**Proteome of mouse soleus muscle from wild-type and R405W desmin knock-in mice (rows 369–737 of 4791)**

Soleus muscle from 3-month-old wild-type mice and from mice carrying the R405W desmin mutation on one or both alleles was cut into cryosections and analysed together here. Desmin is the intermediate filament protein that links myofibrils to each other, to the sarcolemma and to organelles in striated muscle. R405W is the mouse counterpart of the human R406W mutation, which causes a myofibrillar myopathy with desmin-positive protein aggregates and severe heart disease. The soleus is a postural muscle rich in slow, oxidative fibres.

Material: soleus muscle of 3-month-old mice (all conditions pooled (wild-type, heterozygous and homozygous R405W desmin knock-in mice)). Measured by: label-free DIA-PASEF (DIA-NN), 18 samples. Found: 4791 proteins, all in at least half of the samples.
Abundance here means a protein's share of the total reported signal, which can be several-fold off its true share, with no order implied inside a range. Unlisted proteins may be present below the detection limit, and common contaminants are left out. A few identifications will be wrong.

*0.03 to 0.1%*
Ablim1 – Actin-binding LIM protein 1 [Q8K4G5]
Acot13 – Acyl-coenzyme A thioesterase 13 [Q9CQR4]
Acp1 – Low molecular weight phosphotyrosine protein phosphatase [Q9D358]
Actbl2 – Beta-actin-like protein 2 [Q8BFZ3]
Actn4 – Alpha-actinin-4 [P57780]
Akr1b8 – Aldose reductase-related protein 2 [P45377]
Akr7a2 – Aflatoxin B1 aldehyde reductase member 2 [Q8CG76]
Anp32a – Acidic leucine-rich nuclear phosphoprotein 32 family member A [O35381]
Anxa11 – Annexin A11 [P97384]
Apool – MICOS complex subunit Mic27 [Q78IK4]
Aspn – Asporin [Q99MQ4]
Atp5f1e – ATP synthase F(1) complex subunit epsilon, mitochondrial [P56382]
C1qbp – Complement component 1 Q subcomponent-binding protein, mitochondrial [O35658]
C3 – Complement C3 [P01027]
Ca2 – Carbonic anhydrase 2 [P00920]
Cacna1f/Cacna1s/Cacna1c/… – Voltage-dependent L-type calcium channel subunit alpha-1F [Q9JIS7]
Cacna2d1 – Voltage-dependent calcium channel subunit alpha-2/delta-1 [O08532]
Cacnb4/Cacnb1 – Voltage-dependent L-type calcium channel subunit beta-4 [Q8R0S4]
Calr – Calreticulin [P14211]
Canx – Calnexin [P35564]
Cast – Calpastatin [P51125]
Cavin2 – Caveolae-associated protein 2 [Q63918]
Cavin4 – Caveolae-associated protein 4 [A2AMM0]
Cmbl – Carboxymethylenebutenolidase homolog [Q8R1G2]
Cmpk1 – UMP-CMP kinase [Q9DBP5]
Col15a1 – Collagen alpha-1(XV) chain [O35206]
Coq5 – 2-methoxy-6-polyprenyl-1,4-benzoquinol methylase, mitochondrial [Q9CXI0]
Cox5a – Cytochrome c oxidase subunit 5A, mitochondrial [P12787]
Dbt – Lipoamide acyltransferase component of branched-chain alpha-keto acid dehydrogenase complex, mitochondrial [P53395]
Ddx39b – Spliceosome RNA helicase Ddx39b [Q9Z1N5]
Ddx3x/Ddx3y/D1Pas1 – ATP-dependent RNA helicase DDX3X [Q62167]
Dmd – Dystrophin [P11531]
Dnaja4 – DnaJ homolog subfamily A member 4 [Q9JMC3]
Dstn – Destrin [Q9R0P5]
Ech1 – Delta(3,5)-Delta(2,4)-dienoyl-CoA isomerase, mitochondrial [O35459]
Epdr1 – Mammalian ependymin-related protein 1 [Q99M71]
Flot2 – Flotillin-2 [Q60634]
Glud1 – Glutamate dehydrogenase 1, mitochondrial [P26443]
Glul – Glutamine synthetase [P15105]
Gmpr – GMP reductase 1 [Q9DCZ1]
Gpd1 – Glycerol-3-phosphate dehydrogenase [NAD(+)], cytoplasmic [P13707]
Gsta4 – Glutathione S-transferase A4 [P24472]
Hdhd2 – Haloacid dehalogenase-like hydrolase domain-containing protein 2 [Q3UGR5]
Hdhd5 – Haloacid dehalogenase-like hydrolase domain-containing 5 [Q91WM2]
Hhatl – Protein-cysteine N-palmitoyltransferase HHAT-like protein [Q9D1G3]
Hibadh – 3-hydroxyisobutyrate dehydrogenase, mitochondrial [Q99L13]
Hibch – 3-hydroxyisobutyryl-CoA hydrolase, mitochondrial [Q8QZS1]
Hint2 – Adenosine 5'-monophosphoramidase HINT2 [Q9D0S9]
Hnrnpa1 – Heterogeneous nuclear ribonucleoprotein A1 [P49312]
Hnrnpd – Heterogeneous nuclear ribonucleoprotein D0 [Q60668]
Hsd17b10 – 3-hydroxyacyl-CoA dehydrogenase type-2 [O08756]
Hspb2 – Heat shock protein beta-2 [Q99PR8]
Hspb3 – Heat shock protein beta-3 [Q9QZ57]
Iars2 – Isoleucine--tRNA ligase, mitochondrial [Q8BIJ6]
Ilk – Scaffold protein ILK [O55222]
Itsn2 – Intersectin-2 [Q9Z0R6]
Jph2 – Junctophilin-2 [Q9ET78]
Lama2 – Laminin subunit alpha-2 [Q60675]
Lamc1 – Laminin subunit gamma-1 [P02468]
Lgals1 – Galectin-1 [P16045]
Lonp1 – Lon protease homolog, mitochondrial [Q8CGK3]
Map3k20 – Mitogen-activated protein kinase kinase kinase 20 [Q9ESL4]
Mapt – Microtubule-associated protein tau [P10637]
Mecom – Histone-lysine N-methyltransferase MECOM [P14404]
Mif – Macrophage migration inhibitory factor [P34884]
Msn – Moesin [P26041]
Myo1c – Unconventional myosin-Ic [Q9WTI7]
Ncl – Nucleolin [P09405]
Ndufb4 – NADH dehydrogenase [ubiquinone] 1 beta subcomplex subunit 4 [Q9CQC7]
Ndufb7 – NADH dehydrogenase [ubiquinone] 1 beta subcomplex subunit 7 [Q9CR61]
Nid1 – Nidogen-1 [P10493]
Nme1 – Nucleoside diphosphate kinase A [P15532]
Nsfl1c – NSFL1 cofactor p47 [Q9CZ44]
Oxsr1 – Serine/threonine-protein kinase OSR1 [Q6P9R2]
Pacsin3 – Protein kinase C and casein kinase II substrate protein 3 [Q99JB8]
Pals2 – Protein PALS2 [Q9JLB0]
Pbxip1 – Pre-B-cell leukemia transcription factor-interacting protein 1 [Q3TVI8]
Pdk1 – [Pyruvate dehydrogenase (acetyl-transferring)] kinase isozyme 1, mitochondrial [Q8BFP9]
Pdlim3 – PDZ and LIM domain protein 3 [O70209]
Pfn2 – Profilin-2 [Q9JJV2]
Phpt1 – 14 kDa phosphohistidine phosphatase [Q9DAK9]
Ppm1a/Ppm1b – Protein phosphatase 1A [P49443]
Ppp1r12b – Protein phosphatase 1 regulatory subunit 12B [Q8BG95]
Ppp2ca/Ppp2cb – Serine/threonine-protein phosphatase 2A catalytic subunit alpha isoform [P63330]
Prkaca/Prkacb – cAMP-dependent protein kinase catalytic subunit alpha [P05132]
Psma6 – Proteasome subunit alpha type-6 [Q9QUM9]
Psmb6 – Proteasome subunit beta type-6 [Q60692]
Psmd11 – 26S proteasome non-ATPase regulatory subunit 11 [Q8BG32]
Ptrh2 – Peptidyl-tRNA hydrolase 2, mitochondrial [Q8R2Y8]
Pura – Transcriptional activator protein Pur-alpha [P42669]
Pzp – Pregnancy zone protein [Q61838]
Ran – GTP-binding nuclear protein Ran [P62827]
Rpl23a – Large ribosomal subunit protein uL23 [P62751]
Rpl27a – Large ribosomal subunit protein uL15 [P14115]
Rps13 – Small ribosomal subunit protein uS15 [P62301]
Rps15 – Small ribosomal subunit protein uS19 [P62843]
Rps19 – Small ribosomal subunit protein eS19 [Q9CZX8]
Rps20 – Small ribosomal subunit protein uS10 [P60867]
Rps3 – Small ribosomal subunit protein uS3 [P62908]
Rps7 – Small ribosomal subunit protein eS7 [P62082]
Ryr1 – Ryanodine receptor 1 [E9PZQ0]
Samm50 – Sorting and assembly machinery component 50 homolog [Q8BGH2]
Serbp1 – SERPINE1 mRNA-binding protein 1 [Q9CY58]
Serpina1c/Serpina1a – Alpha-1-antitrypsin 1-3 [Q00896]
Serpina1d – Alpha-1-antitrypsin 1-4 [Q00897]
Serpina1e – Alpha-1-antitrypsin 1-5 [Q00898]
Slmap – Sarcolemmal membrane-associated protein [Q3URD3]
Snta1 – Alpha-1-syntrophin [Q61234]
Sorbs1 – Sorbin and SH3 domain-containing protein 1 [Q62417]
Stard7 – StAR-related lipid transfer protein 7, mitochondrial [Q8R1R3]
Stim1 – Stromal interaction molecule 1 [P70302]
Sypl2 – Synaptophysin-like protein 2 [O89104]
Taldo1 – Transaldolase [Q93092]
Thbs4 – Thrombospondin-4 [Q9Z1T2]
Tpm4 – Tropomyosin alpha-4 chain [Q6IRU2]
Tppp3 – Tubulin polymerization-promoting protein family member 3 [Q9CRB6]
Tpt1 – Translationally-controlled tumor protein [P63028]
Trdn – Triadin [E9Q9K5]
Trio – Triple functional domain protein [Q0KL02]
Tubb2b/Tubb2a – Tubulin beta-2B chain [Q9CWF2]
Txn – Thioredoxin [P10639]
Ube2l3 – Ubiquitin-conjugating enzyme E2 L3 [P68037]
Vapa – Vesicle-associated membrane protein-associated protein A [Q9WV55]
Vcl – Vinculin [Q64727]
Xirp1 – Xin actin-binding repeat-containing protein 1 [O70373]
Ywhah – 14-3-3 protein eta [P68510]

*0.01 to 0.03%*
Acaa1a/Acaa1b – 3-ketoacyl-CoA thiolase A, peroxisomal [Q921H8]
Acss1 – Acetyl-coenzyme A synthetase 2-like, mitochondrial [Q99NB1]
Actg2 – Actin, gamma-enteric smooth muscle [P63268]
Acyp2 – Acylphosphatase-2 [P56375]
Adh1 – Alcohol dehydrogenase 1 [P00329]
Adh5 – Alcohol dehydrogenase class-3 [P28474]
Adhfe1 – Hydroxyacid-oxoacid transhydrogenase, mitochondrial [Q8R0N6]
Adipoq – Adiponectin [Q60994]
Adk – Adenosine kinase [P55264]
Ahsg – Alpha-2-HS-glycoprotein [P29699]
Ak3 – GTP:AMP phosphotransferase AK3, mitochondrial [Q9WTP7]
Anp32b – Acidic leucine-rich nuclear phosphoprotein 32 family member B [Q9EST5]
Anxa1 – Annexin A1 [P10107]
Anxa3 – Annexin A3 [O35639]
Anxa4 – Annexin A4 [P97429]
Anxa7 – Annexin A7 [Q07076]
Ap1m1 – AP-1 complex subunit mu-1 [P35585]
Arf1/Arf3/Arf2 – ADP-ribosylation factor 1 [P84078]
Arf5 – ADP-ribosylation factor 5 [P84084]
Arhgef12 – Rho guanine nucleotide exchange factor 12 [Q8R4H2]
Asb6 – Ankyrin repeat and SOCS box protein 6 [Q91ZU1]
Atic – Bifunctional purine biosynthesis protein ATIC [Q9CWJ9]
Atp1a1 – Sodium/potassium-transporting ATPase subunit alpha-1 [Q8VDN2]
Atp5pf – ATP synthase peripheral stalk subunit F6, mitochondrial [P97450]
Auh – Methylglutaconyl-CoA hydratase, mitochondrial [Q9JLZ3]
Blmh – Bleomycin hydrolase [Q8R016]
Bphl – Serine hydrolase BPHL [Q8R164]
Calu – Calumenin [O35887]
Camk2g – Calcium/calmodulin-dependent protein kinase type II subunit gamma [Q923T9]
Cand2 – Cullin-associated NEDD8-dissociated protein 2 [Q6ZQ73]
Capn2 – Calpain-2 catalytic subunit [O08529]
Cbr1 – Carbonyl reductase [NADPH] 1 [P48758]
Cct2 – T-complex protein 1 subunit beta [P80314]
Cct4 – T-complex protein 1 subunit delta [P80315]
Cct8 – T-complex protein 1 subunit theta [P42932]
Cd36 – Platelet glycoprotein 4 [Q08857]
Cdc42 – Cell division control protein 42 homolog [P60766]
Cdv3 – Protein CDV3 [Q4VAA2]
Ckb – Creatine kinase B-type [Q04447]
Cltc – Clathrin heavy chain 1 [Q68FD5]
Clybl – Citramalyl-CoA lyase, mitochondrial [Q8R4N0]
Cmya5 – Cardiomyopathy-associated protein 5 [Q70KF4]
Col11a1 – Collagen alpha-1(XI) chain [Q61245]
Col11a2 – Collagen alpha-2(XI) chain [Q64739]
Col4a2 – Collagen alpha-2(IV) chain [P08122]
Col5a2 – Collagen alpha-2(V) chain [Q3U962]
Coq7 – NADPH-dependent 3-demethoxyubiquinone 3-hydroxylase, mitochondrial [P97478]
Cox6a2 – Cytochrome c oxidase subunit 6A2, mitochondrial [P43023]
Ctsd – Cathepsin D [P18242]
Cyb5b – Cytochrome b5 type B [Q9CQX2]
Cyb5r1 – NADH-cytochrome b5 reductase 1 [Q9DB73]
Cyb5r3 – NADH-cytochrome b5 reductase 3 [Q9DCN2]
Cyrib – CYFIP-related Rac1 interactor B [Q921M7]
Dag1 – Dystroglycan 1 [Q62165]
Dars1 – Aspartate--tRNA ligase, cytoplasmic [Q922B2]
Ddb1 – DNA damage-binding protein 1 [Q3U1J4]
Dhrs4 – Dehydrogenase/reductase SDR family member 4 [Q99LB2]
Dnaja2 – DnaJ homolog subfamily A member 2 [Q9QYJ0]
Dnaja3 – DnaJ homolog subfamily A member 3, mitochondrial [Q99M87]
Dnajb6/Dnajb7 – DnaJ homolog subfamily B member 6 [O54946]
Dnm1l – Dynamin-1-like protein [Q8K1M6]
Dnpep – Aspartyl aminopeptidase [Q9Z2W0]
Dpp3 – Dipeptidyl peptidase 3 [Q99KK7]
Dpysl2 – Dihydropyrimidinase-related protein 2 [O08553]
Dync1h1 – Cytoplasmic dynein 1 heavy chain 1 [Q9JHU4]
E0CYV9 – Uncharacterized protein C4orf54 homolog
Eci2 – Enoyl-CoA delta isomerase 2 [Q9WUR2]
Eif3a – Eukaryotic translation initiation factor 3 subunit A [P23116]
Endog – Endonuclease G, mitochondrial [O08600]
Epb41l2 – Band 4.1-like protein 2 [O70318]
Ephx2 – Bifunctional epoxide hydrolase 2 [P34914]
Esd – S-formylglutathione hydrolase [Q9R0P3]
Fau – Ubiquitin-like FUBI-ribosomal protein eS30 fusion protein [P62862]
Fis1 – Mitochondrial fission 1 protein [Q9CQ92]
Flna – Filamin-A [Q8BTM8]
Fth1 – Ferritin heavy chain [P09528]
Fus – RNA-binding protein FUS [P56959]
Gart – Trifunctional purine biosynthetic protein adenosine-3 [Q64737]
Get3 – ATPase GET3 [O54984]
Glod4 – Glyoxalase domain-containing protein 4 [Q9CPV4]
Glrx3 – Glutaredoxin-3 [Q9CQM9]
Gnb1/Gnb2/Gnb3 – Guanine nucleotide-binding protein G(I)/G(S)/G(T) subunit beta-1 [P62874]
Gpt – Alanine aminotransferase 1 [Q8QZR5]
Gpx3 – Glutathione peroxidase 3 [P46412]
Grpel1 – GrpE protein homolog 1, mitochondrial [Q99LP6]
Gstm5 – Glutathione S-transferase Mu 5 [P48774]
Hagh – Hydroxyacylglutathione hydrolase, mitochondrial [Q99KB8]
Hccs – Holocytochrome c-type synthase [P53702]
Hdac11 – Histone deacetylase 11 [Q91WA3]
Hint1 – Adenosine 5'-monophosphoramidase HINT1 [P70349]
Hmox2 – Heme oxygenase 2 [O70252]
Hnrnpa3 – Heterogeneous nuclear ribonucleoprotein A3 [Q8BG05]
Hsdl2 – Hydroxysteroid dehydrogenase-like protein 2 [Q2TPA8]
Hsp90aa1 – Heat shock protein HSP 90-alpha [P07901]
Hsp90b1 – Endoplasmin [P08113]
Hspa4 – Heat shock 70 kDa protein 4 [Q61316]
Hspe1 – 10 kDa heat shock protein, mitochondrial [Q64433]
Hspg2 – Basement membrane-specific heparan sulfate proteoglycan core protein [Q05793]
Hsph1 – Heat shock protein 105 kDa [Q61699]
Idh1 – Isocitrate dehydrogenase [NADP] cytoplasmic [O88844]
Itgb1 – Integrin beta-1 [P09055]
Itpa – Inosine triphosphate pyrophosphatase [Q9D892]
Itpr3 – Inositol 1,4,5-trisphosphate-gated calcium channel ITPR3 [P70227]
Jph1 – Junctophilin-1 [Q9ET80]
Kgd4 – Alpha-ketoglutarate dehydrogenase component 4 [Q9CQX8]
Kpna3 – Importin subunit alpha-4 [O35344]
Kpnb1 – Importin subunit beta-1 [P70168]
Kyat3 – Kynurenine--oxoglutarate transaminase 3 [Q71RI9]
Lamb1 – Laminin subunit beta-1 [P02469]
Lamb2 – Laminin subunit beta-2 [Q61292]
Lamp1 – Lysosome-associated membrane glycoprotein 1 [P11438]
Lamp2 – Lysosome-associated membrane glycoprotein 2 [P17047]
Lap3 – Cytosol aminopeptidase [Q9CPY7]
Letm1 – Mitochondrial proton/calcium exchanger protein [Q9Z2I0]
Limch1 – LIM and calponin homology domains-containing protein 1 [Q3UH68]
Lmnb1 – Lamin-B1 [P14733]
Lmod2 – Leiomodin-2 [Q3UHZ5]
Lmod3 – Leiomodin-3 [E9QA62]
Lpl – Lipoprotein lipase [P11152]
Lrpprc – Leucine-rich PPR motif-containing protein, mitochondrial [Q6PB66]
Map2k6 – Dual specificity mitogen-activated protein kinase kinase 6 [P70236]
Mbp – Myelin basic protein [P04370]
Mccc1 – Methylcrotonoyl-CoA carboxylase subunit alpha, mitochondrial [Q99MR8]
Mmut – Methylmalonyl-CoA mutase, mitochondrial [P16332]
Mpc1 – Mitochondrial pyruvate carrier 1 [P63030]
Mphosph10 – U3 small nucleolar ribonucleoprotein protein MPP10 [Q810V0]
Mpi – Mannose-6-phosphate isomerase [Q924M7]
Mthfd1 – C-1-tetrahydrofolate synthase, cytoplasmic [Q922D8]
Mtnd4 – NADH-ubiquinone oxidoreductase chain 4 [P03911]
Mug1 – Murinoglobulin-1 [P28665]
Myh6 – Myosin-6 [Q02566]
Myh9 – Myosin-9 [Q8VDD5]
Mylk2 – Myosin light chain kinase 2, skeletal/cardiac muscle [Q8VCR8]
Mypn – Myopalladin [Q5DTJ9]
Nap1l4 – Nucleosome assembly protein 1-like 4 [Q78ZA7]
Ndufb8 – NADH dehydrogenase [ubiquinone] 1 beta subcomplex subunit 8, mitochondrial [Q9D6J5]
Ndufs5 – NADH dehydrogenase [ubiquinone] iron-sulfur protein 5 [Q99LY9]
Nexn – Nexilin [Q7TPW1]
Nol3 – Nucleolar protein 3 [Q9D1X0]
Npm1 – Nucleophosmin [Q61937]
Nqo1 – NAD(P)H dehydrogenase [quinone] 1 [Q64669]
Nrap – Nebulin-related-anchoring protein [Q80XB4]
Nt5c3a – Cytosolic 5'-nucleotidase 3A [Q9D020]
Oat – Ornithine aminotransferase, mitochondrial [P29758]
Ola1 – Obg-like ATPase 1 [Q9CZ30]
Padi2 – Protein-arginine deiminase type-2 [Q08642]
Pcca – Propionyl-CoA carboxylase alpha chain, mitochondrial [Q91ZA3]
Pccb – Propionyl-CoA carboxylase beta chain, mitochondrial [Q99MN9]
Pdk4 – [Pyruvate dehydrogenase (acetyl-transferring)] kinase isozyme 4, mitochondrial [O70571]
Pdp1 – [Pyruvate dehydrogenase [acetyl-transferring]]-phosphatase 1, mitochondrial [Q3UV70]
Pgp – Glycerol-3-phosphate phosphatase [Q8CHP8]
Plpbp – Pyridoxal phosphate homeostasis protein [Q9Z2Y8]
Pmm2 – Phosphomannomutase 2 [Q9Z2M7]
Pmpca – Mitochondrial-processing peptidase subunit alpha [Q9DC61]
Ppa1 – Inorganic pyrophosphatase [Q9D819]
Ppp1ca – Serine/threonine-protein phosphatase PP1-alpha catalytic subunit [P62137]
Prkar1a – cAMP-dependent protein kinase type I-alpha regulatory subunit [Q9DBC7]
Prune1 – Exopolyphosphatase PRUNE1 [Q8BIW1]
Prxl2a – Peroxiredoxin-like 2A [Q9CYH2]
Psma1 – Proteasome subunit alpha type-1 [Q9R1P4]
Psma4 – Proteasome subunit alpha type-4 [Q9R1P0]
Psma7 – Proteasome subunit alpha type-7 [Q9Z2U0]
Psmb1 – Proteasome subunit beta type-1 [O09061]
Psmb3 – Proteasome subunit beta type-3 [Q9R1P1]
Psmb4 – Proteasome subunit beta type-4 [P99026]
Psmb5 – Proteasome subunit beta type-5 [O55234]
Psmc1 – 26S proteasome regulatory subunit 4 [P62192]
Psmc2 – 26S proteasome regulatory subunit 7 [P46471]
Psmc5 – 26S proteasome regulatory subunit 8 [P62196]
Psmc6 – 26S proteasome regulatory subunit 10B [P62334]
Psmd12 – 26S proteasome non-ATPase regulatory subunit 12 [Q9D8W5]
Psmd13 – 26S proteasome non-ATPase regulatory subunit 13 [Q9WVJ2]
Psmd2 – 26S proteasome non-ATPase regulatory subunit 2 [Q8VDM4]
Ptpa – Serine/threonine-protein phosphatase 2A activator [P58389]
Pygb – Glycogen phosphorylase, brain form [Q8CI94]
Qdpr – Dihydropteridine reductase [Q8BVI4]
Rab11b/Rab11a – Ras-related protein Rab-11B [P46638]
Rab18 – Ras-related protein Rab-18 [P35293]
Rab35 – Ras-related protein Rab-35 [Q6PHN9]
Rack1 – Small ribosomal subunit protein RACK1 [P68040]
Rpl10a – Large ribosomal subunit protein uL1 [P53026]
Rpl13 – Large ribosomal subunit protein eL13 [P47963]
Rpl15 – Large ribosomal subunit protein eL15 [Q9CZM2]
Rpl17 – Large ribosomal subunit protein uL22 [Q9CPR4]
Rpl18 – Large ribosomal subunit protein eL18 [P35980]
Rpl23 – Large ribosomal subunit protein uL14 [P62830]
Rpl26 – Large ribosomal subunit protein uL24 [P61255]
Rpl28 – Large ribosomal subunit protein eL28 [P41105]
Rpl4 – Large ribosomal subunit protein uL4 [Q9D8E6]
Rpl7 – Large ribosomal subunit protein uL30 [P14148]
Rpl7a – Large ribosomal subunit protein eL8 [P12970]
Rpl9 – Large ribosomal subunit protein uL6 [P51410]
Rplp2 – Large ribosomal subunit protein P2 [P99027]
Rps11 – Small ribosomal subunit protein uS17 [P62281]
Rps12 – Small ribosomal subunit protein eS12 [P63323]
Rps15a – Small ribosomal subunit protein uS8 [P62245]
Rps4x – Small ribosomal subunit protein eS4 [P62702]
Rps5 – Small ribosomal subunit protein uS7 [P97461]
Rpsa – Small ribosomal subunit protein uS2 [P14206]
Sars1 – Serine--tRNA ligase, cytoplasmic [P26638]
Sbk2 – Serine/threonine-protein kinase SBK2 [P0C5K1]
Scrn3 – Secernin-3 [Q3TMH2]
Sdr39u1 – Epimerase family protein SDR39U1 [Q5M8N4]
Serpinh1 – Serpin H1 [P19324]
Sfpq – Splicing factor, proline- and glutamine-rich [Q8VIJ6]
Sgca – Alpha-sarcoglycan [P82350]
Sgcg – Gamma-sarcoglycan [P82348]
Slc25a20 – Mitochondrial carnitine/acylcarnitine carrier protein [Q9Z2Z6]
Slc27a1 – Long-chain fatty acid transport protein 1 [Q60714]
Sptan1 – Spectrin alpha chain, non-erythrocytic 1 [P16546]
Sptb – Spectrin beta chain, erythrocytic [P15508]
Sptbn1/Sptb – Spectrin beta chain, non-erythrocytic 1 [Q62261]
Ssbp1 – Single-stranded DNA-binding protein, mitochondrial [Q9CYR0]
St13 – Hsc70-interacting protein [Q99L47]
Suclg2 – Succinate--CoA ligase [GDP-forming] subunit beta, mitochondrial [Q9Z2I8]
Supt5h – Transcription elongation factor SPT5 [O55201]
Syncrip – Heterogeneous nuclear ribonucleoprotein Q [Q7TMK9]
Synm – Synemin [Q70IV5]
Tfam – Transcription factor A, mitochondrial [P40630]
Tgm2 – Protein-glutamine gamma-glutamyltransferase 2 [P21981]
Thy1 – Thy-1 membrane glycoprotein [P01831]
Timm44 – Mitochondrial import inner membrane translocase subunit TIM44 [O35857]
Tln1 – Talin-1 [P26039]
Tmed10 – Transmembrane emp24 domain-containing protein 10 [Q9D1D4]
Tmem109 – Voltage-gated monoatomic cation channel TMEM109 [Q3UBX0]
Tmem126a – Transmembrane protein 126A [Q9D8Y1]
Tmem38a – Trimeric intracellular cation channel type A [Q3TMP8]
Tmod1 – Tropomodulin-1 [P49813]
Tmod4 – Tropomodulin-4 [Q9JLH8]
Tomm20 – Mitochondrial import receptor subunit TOM20 homolog [Q9DCC8]
Trim54 – Tripartite motif-containing protein 54 [Q9ERP3]
Ttr – Transthyretin [P07309]
Txnl1 – Thioredoxin-like protein 1 [Q8CDN6]
Txnrd1 – Thioredoxin reductase 1, cytoplasmic [Q9JMH6]
Ube2m – NEDD8-conjugating enzyme Ubc12 [P61082]
Uchl3/Uchl4 – Ubiquitin carboxyl-terminal hydrolase isozyme L3 [Q9JKB1]
Uqcrh – Cytochrome b-c1 complex subunit 6, mitochondrial [P99028]
Usp14 – Ubiquitin carboxyl-terminal hydrolase 14 [Q9JMA1]
Vapb – Vesicle-associated membrane protein-associated protein B [Q9QY76]
Xrn1 – 5'-3' exoribonuclease 1 [P97789]
Yars1 – Tyrosine--tRNA ligase, cytoplasmic [Q91WQ3]
Ybx1 – Y-box-binding protein 1 [P62960]
Ywhab – 14-3-3 protein beta/alpha [Q9CQV8]